**aspC Aspartate aminotransferase, Escherichia coli [P00509]**

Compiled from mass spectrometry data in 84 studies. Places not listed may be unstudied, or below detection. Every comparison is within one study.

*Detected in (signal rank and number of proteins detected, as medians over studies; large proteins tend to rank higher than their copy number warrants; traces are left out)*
  cultured cells (Escherichia coli with Piromyces finnis) [#42 of 1600 (1 study)]
  cultured cells [#130 of 1600 (70 studies, middle half 80 to 190)]
  biofilm [#170 of 2100 (2 studies, 140 to 200)]
  adhered cells [#130 of 1000 (1 study)]
  cultured cells (Escherichia coli with Escherichia phage hildybeyeler) [#240 of 2400 (1 study)]
  cultured cells (Escherichia coli with Escherichia virus T7) [#300 of 2700 (1 study)]
  cultured cells (Escherichia coli with Eggerthella lenta) [#300 of 1300 (1 study)]
  SNU-C5 cells (Homo sapiens with Escherichia coli) [#3400 of 9100 (1 study)]

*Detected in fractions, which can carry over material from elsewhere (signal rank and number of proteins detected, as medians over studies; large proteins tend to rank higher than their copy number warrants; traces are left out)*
  culture medium (Escherichia phage lambda with Escherichia coli) [#46 of 1500 (1 study)]
  cultured cells, soluble fraction [#78 of 2100 (1 study)]
  cultured cells, protein aggregates [#180 of 2400 (1 study)]
  colony biofilm, outer membrane and extracellular matrix [#94 of 610 (1 study)]
  cultured cells, insoluble fraction [#200 of 1900 (3 studies, 170 to 360)]
  cultured cells, inclusion bodies [#210 of 1100 (1 study)]
  cultured cells, Tris-soluble fraction [#220 of 830 (1 study)]
  cultured cells, OOPS interphase [#270 of 1100 (1 study)]
  cultured cells, 20S particles [#310 of 1100 (1 study)]
  cultured cells, 30S ribosomal particles [#300 of 1000 (1 study)]
  cultured cells, soluble high molecular weight fraction [#460 of 1800 (1 study)]

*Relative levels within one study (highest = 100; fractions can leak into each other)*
  fractions of cultured cells: Tris-soluble fraction 100

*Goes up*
  Escherichia coli MG1655 cultures grown to mid-log phase; rpoB H526Y mutant vs wild type: 1.5-fold (n=3)
  Escherichia coli K-12 MG1655 cells grown in Gutnick minimal medium and nitrogen-starved for 24 h; hfq deletion vs wild type: 2.1-fold (n=3)
  Escherichia coli K-12 MG1655 cultures in minimal medium; 0.45 mM glyphosate from start (chronic) vs vehicle control: 1.6-fold (n=3)
  Escherichia coli K-12 MG1655 cultures in minimal medium; 0.95 mM glyphosate from start (chronic) vs vehicle control: 2-fold (n=3)
  Escherichia coli K-12 MG1655 cultures in minimal medium; 0.95 mM glyphosate added at 4 h (acute) vs vehicle control: 1.8-fold (n=3)
  human SNU-C5 colorectal cancer cells; EPEC-0 infection (2 h) vs uninfected: 13-fold (n=2)
  human SNU-C5 colorectal cancer cells; EPEC-1 infection (2 h) vs uninfected: 71-fold (n=2)
  human SNU-C5 colorectal cancer cells; EPEC-2 infection (2 h) vs uninfected: 55-fold (n=2)
  human SNU-C5 colorectal cancer cells; EPEC-1 TirAA infection (2 h) vs uninfected: 85-fold (n=2)

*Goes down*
  Escherichia coli cells; pta mutant vs wild type: 1.6-fold (n=3)
  Escherichia coli W3110 Δrha cells carrying a rhamnose-inducible expression vector, grown in LB; periplasmic hGH production (DsbA signal peptide) vs empty vector: 1.6-fold (n=3)
  Escherichia coli K-12 cells growing in LB; 90 min outgrowth vs stationary phase (0 min): 2-fold (n=2)
  extraintestinal pathogenic Escherichia coli strain UTI89 grown in LB to mid-log phase; MiaA overexpression vs empty vector, both with 1 mM IPTG: 1.6-fold (n=3)
  OOPS interphase (protein-RNA adducts) from UV-cross-linked Escherichia coli K-12 DH5α cells grown in M9LB medium; early stationary phase vs exponential phase: 1.4-fold (n=3)
  Escherichia coli ATCC 25922 grown to early stationary phase in Mueller-Hinton broth; nitroxoline-resistant mutant M1 vs wild type: 1.5-fold (n=4)
  Escherichia coli ATCC 25922 grown to early stationary phase in Mueller-Hinton broth; nitroxoline-resistant mutant M10 vs wild type: 2.9-fold (n=4)
  Escherichia coli ATCC 25922 cells grown in LB to early stationary phase; corramycin (0.125x MIC) vs DMSO: 2.2-fold (n=4)
  Escherichia coli BW25113 cells grown in M9 minimal medium; glucose plus casamino acids vs glucose only, wild type: 2-fold (n=3)
  Escherichia coli BW25113 cells grown in M9 minimal medium; glucose plus casamino acids vs glucose only, argR deletion: 2-fold (n=3)
  Escherichia coli cells grown in M9 minimal medium; glucose plus casamino acids vs glucose only, strain LY177: 1.9-fold (n=3)

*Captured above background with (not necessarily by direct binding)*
  probe-labelled proteins enriched from live Escherichia coli K12 ΔpdxJ cells; PL4 probe enrichment vs DMSO: 12-fold (n=3)
  probe-labelled proteins enriched from live Escherichia coli K12 ΔpdxJ cells; PL7 probe enrichment vs DMSO: 12-fold (n=3)
  probe-labelled proteins enriched from live Escherichia coli K12 ΔpdxJ cells; PL8 probe enrichment vs DMSO: 2.2-fold (n=3)
  probe-labelled proteins enriched from live Escherichia coli K12 ΔpdxJ cells; PL11 probe enrichment vs DMSO: 9.6-fold (n=3)
  probe-labelled proteins enriched from live Escherichia coli K12 ΔpdxJ cells; PL15 probe enrichment vs DMSO: 4.4-fold (n=3)

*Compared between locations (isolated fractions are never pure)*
  Escherichia coli K-12 MG1655 cells grown in LB to early stationary phase; Tris/Triton X-100-soluble fraction vs Tris-soluble fraction: quantified only in Tris-soluble (n=3)